# Protein abundance in vehicle-treated mouse NIH/3T3 fibroblasts [1-220 of 1325]

Mouse NIH/3T3 fibroblasts, an immortalized embryonic fibroblast line, were exposed to DMSO vehicle for 16 hours and their whole-cell proteome measured by label-free mass spectrometry. This served as the control for treatment with GB111-NH2, an activity-based inhibitor of cathepsins B and L, in a study of how these lysosomal proteases influence metabolic enzymes.

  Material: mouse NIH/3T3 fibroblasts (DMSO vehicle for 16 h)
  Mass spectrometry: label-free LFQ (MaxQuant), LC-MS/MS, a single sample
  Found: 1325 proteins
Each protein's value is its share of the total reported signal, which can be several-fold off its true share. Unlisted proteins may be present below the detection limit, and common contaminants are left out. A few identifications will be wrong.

| Symbol | Protein id | Name | Amount (ppm) |
| --- | --- | --- | --- |
| Actg1 | P63260 | Actin, cytoplasmic 2 | 69000 |
| Vim | P20152 | Vimentin | 31000 |
| Ahnak | E9Q616 | AHNAK nucleoprotein | 27000 |
| Eef1a1 | P10126 | Elongation factor 1-alpha 1 | 24000 |
| Eno1 | P17182 | Alpha-enolase | 22000 |
| Lgals1 | P16045 | Galectin-1 | 20000 |
| Hspa8 | P63017 | Heat shock cognate 71 kDa protein | 19000 |
| Ppia | P17742 | Peptidyl-prolyl cis-trans isomerase A | 18000 |
| Eef2 | P58252 | Elongation factor 2 | 17000 |
| Gapdh | P16858 | Glyceraldehyde-3-phosphate dehydrogenase | 14000 |
| S100a4 | P07091 | Protein S100-A4 | 13000 |
| Prdx1 | P35700 | Peroxiredoxin-1 | 13000 |
| Hsp90ab1 | P11499 | Heat shock protein HSP 90-beta | 12000 |
| Pgk1 | P09411 | Phosphoglycerate kinase 1 | 12000 |
| Pkm | P52480 | Pyruvate kinase PKM | 12000 |
| Hspd1 | P63038 | 60 kDa heat shock protein, mitochondrial | 11000 |
| Cfl1 | P18760 | Cofilin-1 | 11000 |
| Nme2 | Q01768 | Nucleoside diphosphate kinase B | 9700 |
| Hspa5 | P20029 | Endoplasmic reticulum chaperone BiP | 8700 |
| Anxa1 | P10107 | Annexin A1 | 8600 |
| Actc1/Acta1/Acta2/… | P68033 | Actin, alpha cardiac muscle 1 | 8300 |
| Mdh2 | P08249 | Malate dehydrogenase, mitochondrial | 8000 |
| Npm1 | Q61937 | Nucleophosmin | 7900 |
| Rpsa | P14206 | Small ribosomal subunit protein uS2 | 7800 |
| Ldha | P06151 | L-lactate dehydrogenase A chain | 7600 |
| Myh9 | Q8VDD5 | Myosin-9 | 7600 |
| Ywhae | P62259 | 14-3-3 protein epsilon | 7400 |
| Aldoa | P05064 | Fructose-bisphosphate aldolase A | 7400 |
| Lmna | P48678 | Prelamin-A/C | 7100 |
| Tuba1b/Tuba4a | P05213 | Tubulin alpha-1B chain | 7000 |
| Tpm1 | E9Q450 | Tropomyosin 1, alpha | 6800 |
| Eif5a | P63242 | Eukaryotic translation initiation factor 5A-1 | 6800 |
| Pdia3 | P27773 | Protein disulfide-isomerase A3 | 6800 |
| Tubb5 | P99024 | Tubulin beta-5 chain | 6800 |
| P4hb | P09103 | Protein disulfide-isomerase | 6700 |
| Anxa2 | P07356 | Annexin A2 | 6500 |
| Vcp | Q01853 | Transitional endoplasmic reticulum ATPase | 6400 |
| Anxa5 | P48036 | Annexin A5 | 6400 |
| Msn | P26041 | Moesin | 6200 |
| Txn | P10639 | Thioredoxin | 6100 |
| Ncl | P09405 | Nucleolin | 6100 |
| Rplp2 | P99027 | Large ribosomal subunit protein P2 | 5400 |
| Mtap | Q9CQ65 | S-methyl-5'-thioadenosine phosphorylase | 5300 |
| Ran | P62827 | GTP-binding nuclear protein Ran | 4700 |
| Psat1 | Q99K85 | Phosphoserine aminotransferase | 4600 |
| Hsp90b1 | P08113 | Endoplasmin | 4500 |
| Ywhaz | P63101 | 14-3-3 protein zeta/delta | 4500 |
| Calr | P14211 | Calreticulin | 4500 |
| Tpi1 | P17751 | Triosephosphate isomerase | 4400 |
| Atp5f1b | P56480 | ATP synthase F(1) complex catalytic subunit beta, mitochondrial | 4400 |
| S100a6 | P14069 | Protein S100-A6 | 4400 |
| Flna | Q8BTM8 | Filamin-A | 4400 |
| Eef1g | Q9D8N0 | Elongation factor 1-gamma | 4100 |
| Ahcy | P50247 | Adenosylhomocysteinase | 4000 |
| Pgam1 | Q9DBJ1 | Phosphoglycerate mutase 1 | 3900 |
| Stip1 | Q60864 | Stress-induced-phosphoprotein 1 | 3800 |
| Serpinh1 | P19324 | Serpin H1 | 3700 |
| Hspa4 | Q61316 | Heat shock 70 kDa protein 4 | 3700 |
| Hspe1 | Q64433 | 10 kDa heat shock protein, mitochondrial | 3600 |
| Hspa9 | P38647 | Stress-70 protein, mitochondrial | 3500 |
| Flnb | Q80X90 | Filamin-B | 3400 |
| Anxa3 | O35639 | Annexin A3 | 3300 |
| H2bc4/H2bc18/H2bc9/… | Q6ZWY9 | Histone H2B type 1-C/E/G | 3200 |
| H2ac20/Hist2h2aa1 | Q64523 | Histone H2A type 2-C | 3000 |
| Hmgb2 | P30681 | High mobility group protein B2 | 3000 |
| Ptma | P26350 | Prothymosin alpha | 3000 |
| Gdi2 | Q61598 | Rab GDP dissociation inhibitor beta | 3000 |
| Ywhag | P61982 | 14-3-3 protein gamma | 2900 |
| Lgals3 | P16110 | Galectin-3 | 2900 |
| Hsp90aa1 | P07901 | Heat shock protein HSP 90-alpha | 2800 |
| Pfn1 | P62962 | Profilin-1 | 2800 |
| S100a11 | P50543 | Protein S100-A11 | 2700 |
| Cald1 | E9QA16 | Caldesmon 1 | 2700 |
| Arhgdia | Q99PT1 | Rho GDP-dissociation inhibitor 1 | 2600 |
| Rps12 | P63323 | Small ribosomal subunit protein eS12 | 2500 |
| Fabp5 | Q05816 | Fatty acid-binding protein 5 | 2400 |
| Actn4 | P57780 | Alpha-actinin-4 | 2400 |
| Vcl | Q64727 | Vinculin | 2400 |
| Akr1b1 | P45376 | Aldo-keto reductase family 1 member B1 | 2300 |
| Ddb1 | Q3U1J4 | DNA damage-binding protein 1 | 2300 |
| Pcna | P17918 | Proliferating cell nuclear antigen | 2300 |
| Nap1l1 | P28656 | Nucleosome assembly protein 1-like 1 | 2300 |
| Cct8 | P42932 | T-complex protein 1 subunit theta | 2300 |
| Ywhaq | P68254 | 14-3-3 protein theta | 2200 |
| Hnrnpa3 | Q8BG05 | Heterogeneous nuclear ribonucleoprotein A3 | 2200 |
| Tpt1 | P63028 | Translationally-controlled tumor protein | 2100 |
| Tpm4 | Q6IRU2 | Tropomyosin alpha-4 chain | 2100 |
| Cs | Q9CZU6 | Citrate synthase, mitochondrial | 2100 |
| Eef1d | P57776 | Elongation factor 1-delta | 2100 |
| Uba1 | Q02053 | Ubiquitin-like modifier-activating enzyme 1 | 2100 |
| Hmgb1 | P63158 | High mobility group protein B1 | 2000 |
| Tkt | P40142 | Transketolase | 2000 |
| Tagln2 | Q9WVA4 | Transgelin-2 | 2000 |
| Myl6 | Q60605 | Myosin light polypeptide 6 | 2000 |
| Gsn | P13020 | Gelsolin | 2000 |
| Gpi | P06745 | Glucose-6-phosphate isomerase | 1900 |
| Cct5 | P80316 | T-complex protein 1 subunit epsilon | 1900 |
| Acat2 | Q8CAY6 | Acetyl-CoA acetyltransferase, cytosolic | 1900 |
| Gsto1 | O09131 | Glutathione S-transferase omega-1 | 1900 |
| Rpl5 | P47962 | Large ribosomal subunit protein uL18 | 1900 |
| Fasn | P19096 | Fatty acid synthase | 1800 |
| Tpm3 | P21107 | Tropomyosin alpha-3 chain | 1800 |
| Atic | Q9CWJ9 | Bifunctional purine biosynthesis protein ATIC | 1800 |
| Serpinb6 | Q60854 | Serpin B6 | 1800 |
| Eef1b | O70251 | Elongation factor 1-beta | 1800 |
| Pebp1 | P70296 | Phosphatidylethanolamine-binding protein 1 | 1800 |
| Rack1 | P68040 | Small ribosomal subunit protein RACK1 | 1800 |
| Cct2 | P80314 | T-complex protein 1 subunit beta | 1800 |
| Ptges3 | Q9R0Q7 | Prostaglandin E synthase 3 | 1700 |
| Impdh2 | P24547 | Inosine-5'-monophosphate dehydrogenase 2 | 1700 |
| Pofut1 | Q91ZW2 | GDP-fucose protein O-fucosyltransferase 1 | 1700 |
| Rps21 | Q9CQR2 | Small ribosomal subunit protein eS21 | 1700 |
| Flnc | Q8VHX6 | Filamin-C | 1700 |
| Rps3a | P97351 | Small ribosomal subunit protein eS1 | 1600 |
| Cct3 | P80318 | T-complex protein 1 subunit gamma | 1600 |
| Acly | Q91V92 | ATP-citrate synthase | 1600 |
| Set | Q9EQU5 | Protein SET | 1600 |
| Hnrnpu | Q8VEK3 | Heterogeneous nuclear ribonucleoprotein U | 1600 |
| Fdps | Q920E5 | Farnesyl pyrophosphate synthase | 1500 |
| Rps27a/Uba52 | P62983 | Ubiquitin-ribosomal protein eS31 fusion protein | 1500 |
| Eif4a1 | P60843 | Eukaryotic initiation factor 4A-I | 1500 |
| Rnh1 | Q91VI7 | Ribonuclease inhibitor | 1400 |
| Pa2g4 | P50580 | Proliferation-associated protein 2G4 | 1400 |
| Fscn1 | Q61553 | Fascin | 1400 |
| H4c1 | P62806 | Histone H4 | 1400 |
| Calu | Q6XLQ8 | Calumenin | 1400 |
| Psma7 | Q9Z2U0 | Proteasome subunit alpha type-7 | 1400 |
| Naca | Q60817 | Nascent polypeptide-associated complex subunit alpha | 1400 |
| H3c1 | P68433 | Histone H3.1 | 1400 |
| Clic1 | Q9Z1Q5 | Chloride intracellular channel protein 1 | 1300 |
| Fkbp4 | P30416 | Peptidyl-prolyl cis-trans isomerase FKBP4 | 1300 |
| Rplp1 | P47955 | Large ribosomal subunit protein P1 | 1300 |
| Rbm3 | Q8BG13 | RNA-binding protein 3 | 1300 |
| Prdx2 | Q61171 | Peroxiredoxin-2 | 1300 |
| Snd1 | Q78PY7 | Staphylococcal nuclease domain-containing protein 1 | 1300 |
| Esd | Q9R0P3 | S-formylglutathione hydrolase | 1200 |
| Rps8 | P62242 | Small ribosomal subunit protein eS8 | 1200 |
| Sptan1 | P16546 | Spectrin alpha chain, non-erythrocytic 1 | 1200 |
| Ddx39a | Q8VDW0 | ATP-dependent RNA helicase DDX39A | 1200 |
| Psma5 | Q9Z2U1 | Proteasome subunit alpha type-5 | 1200 |
| H1-4 | P43274 | Histone H1.4 | 1200 |
| Atp5f1a | Q03265 | ATP synthase F(1) complex subunit alpha, mitochondrial | 1200 |
| Dpysl2 | O08553 | Dihydropyrimidinase-related protein 2 | 1200 |
| Hnrnpab | Q99020 | Heterogeneous nuclear ribonucleoprotein A/B | 1200 |
| Tcp1 | P11983 | T-complex protein 1 subunit alpha | 1200 |
| Rpl4 | Q9D8E6 | Large ribosomal subunit protein uL4 | 1200 |
| Prmt1 | Q9JIF0 | Protein arginine N-methyltransferase 1 | 1100 |
| Cstb | Q62426 | Cystatin-B | 1100 |
| Idh2 | P54071 | Isocitrate dehydrogenase [NADP], mitochondrial | 1100 |
| Shmt2 | Q9CZN7 | Serine hydroxymethyltransferase, mitochondrial | 1100 |
| Psma1 | Q9R1P4 | Proteasome subunit alpha type-1 | 1100 |
| Hnrnpa2b1 | O88569 | Heterogeneous nuclear ribonucleoproteins A2/B1 | 1100 |
| Aco2 | Q99KI0 | Aconitate hydratase, mitochondrial | 1100 |
| Actr3 | Q99JY9 | Actin-related protein 3 | 1100 |
| Rps3 | P62908 | Small ribosomal subunit protein uS3 | 1100 |
| Ppa1 | Q9D819 | Inorganic pyrophosphatase | 1100 |
| Anxa6 | P14824 | Annexin A6 | 1000 |
| Rps17 | P63276 | Small ribosomal subunit protein eS17 | 1000 |
| Dstn | Q9R0P5 | Destrin | 1000 |
| Pabpc1 | P29341 | Polyadenylate-binding protein 1 | 1000 |
| Kars1 | Q99MN1 | Lysine--tRNA ligase | 1000 |
| Cct6a | P80317 | T-complex protein 1 subunit zeta | 1000 |
| Ywhab | Q9CQV8 | 14-3-3 protein beta/alpha | 1000 |
| Aars1 | Q8BGQ7 | Alanine--tRNA ligase, cytoplasmic | 990 |
| Rpl17 | Q9CPR4 | Large ribosomal subunit protein uL22 | 990 |
| Aprt | P08030 | Adenine phosphoribosyltransferase | 970 |
| Prdx6 | O08709 | Peroxiredoxin-6 | 970 |
| Psma3 | O70435 | Proteasome subunit alpha type-3 | 970 |
| Prep | Q9QUR6 | Prolyl endopeptidase | 970 |
| Cct4 | P80315 | T-complex protein 1 subunit delta | 960 |
| Taldo1 | Q93092 | Transaldolase | 960 |
| Pdia6 | Q922R8 | Protein disulfide-isomerase A6 | 940 |
| Rpl3 | P27659 | Large ribosomal subunit protein uL3 | 940 |
| Actn1 | Q7TPR4 | Alpha-actinin-1 | 930 |
| Yars1 | Q91WQ3 | Tyrosine--tRNA ligase, cytoplasmic | 930 |
| Ganab | Q8BHN3 | Neutral alpha-glucosidase AB | 920 |
| Got1 | P05201 | Aspartate aminotransferase, cytoplasmic | 920 |
| Psma6 | Q9QUM9 | Proteasome subunit alpha type-6 | 910 |
| Hnrnpk | P61979 | Heterogeneous nuclear ribonucleoprotein K | 910 |
| Rps28 | P62858 | Small ribosomal subunit protein eS28 | 900 |
| Cct7 | P80313 | T-complex protein 1 subunit eta | 900 |
| Ugdh | O70475 | UDP-glucose 6-dehydrogenase | 890 |
| Hnrnpa1 | P49312 | Heterogeneous nuclear ribonucleoprotein A1 | 880 |
| St13 | Q99L47 | Hsc70-interacting protein | 880 |
| Rpl7a | P12970 | Large ribosomal subunit protein eL8 | 880 |
| Rps5 | P97461 | Small ribosomal subunit protein uS7 | 870 |
| Psap | Q61207 | Prosaposin | 860 |
| Rpl7 | P14148 | Large ribosomal subunit protein uL30 | 860 |
| Rpl11 | Q9CXW4 | Large ribosomal subunit protein uL5 | 850 |
| Rps2 | P25444 | Small ribosomal subunit protein uS5 | 830 |
| C1qbp | O35658 | Complement component 1 Q subcomponent-binding protein, mitochondrial | 830 |
| Txndc5 | Q91W90 | Thioredoxin domain-containing protein 5 | 820 |
| Rpl8 | P62918 | Large ribosomal subunit protein uL2 | 820 |
| Tbca | P48428 | Tubulin-specific chaperone A | 810 |
| Nasp | Q99MD9 | Nuclear autoantigenic sperm protein | 810 |
| Hadh | Q61425 | Hydroxyacyl-coenzyme A dehydrogenase, mitochondrial | 810 |
| Cavin1 | O54724 | Caveolae-associated protein 1 | 810 |
| Pgd | Q9DCD0 | 6-phosphogluconate dehydrogenase, decarboxylating | 810 |
| Psmb1 | O09061 | Proteasome subunit beta type-1 | 810 |
| Ldhb | P16125 | L-lactate dehydrogenase B chain | 800 |
| Sars1 | P26638 | Serine--tRNA ligase, cytoplasmic | 800 |
| Anp32b | Q9EST5 | Acidic leucine-rich nuclear phosphoprotein 32 family member B | 800 |
| Txnl1 | Q8CDN6 | Thioredoxin-like protein 1 | 800 |
| Rps4x | P62702 | Small ribosomal subunit protein eS4 | 790 |
| Rrm1 | P07742 | Ribonucleoside-diphosphate reductase large subunit | 790 |
| Myl12a | Q6ZWQ9 | Myosin, light chain 12A, regulatory, non-sarcomeric | 770 |
| Ssb | P32067 | Lupus La protein homolog | 770 |
| Rps7 | P62082 | Small ribosomal subunit protein eS7 | 770 |
| Hnrnpf | Q9Z2X1 | Heterogeneous nuclear ribonucleoprotein F | 760 |
| Hars1 | Q61035 | Histidine--tRNA ligase, cytoplasmic | 760 |
| Rps19 | Q9CZX8 | Small ribosomal subunit protein eS19 | 760 |
| Ranbp1 | P34022 | Ran-specific GTPase-activating protein | 760 |
| Hnrnpd | Q60668 | Heterogeneous nuclear ribonucleoprotein D0 | 750 |
| S100a10 | P08207 | Protein S100-A10 | 750 |
| Nme1 | P15532 | Nucleoside diphosphate kinase A | 740 |
| Asns | Q61024 | Asparagine synthetase [glutamine-hydrolyzing] | 740 |
| Psma4 | Q9R1P0 | Proteasome subunit alpha type-4 | 740 |
| Hint1 | P70349 | Adenosine 5'-monophosphoramidase HINT1 | 730 |
| Paics | Q9DCL9 | Bifunctional phosphoribosylaminoimidazole carboxylase/phosphoribosylaminoimidazole succinocarboxamide synthetase | 730 |
| Arhgdib | Q61599 | Rho GDP-dissociation inhibitor 2 | 730 |

Besides cytoskeletal proteins and translation factors, many glycolytic enzymes rank near the top, including enolase 1, GAPDH, phosphoglycerate kinase 1, pyruvate kinase, aldolase A, triosephosphate isomerase and lactate dehydrogenase A, in line with the glycolytic metabolism of rapidly dividing cultured cells. S100-A4 and galectin-1, both common in fibroblasts, are also highly ranked. The replicates are technical repeats of the same treatment rather than independent biological replicates.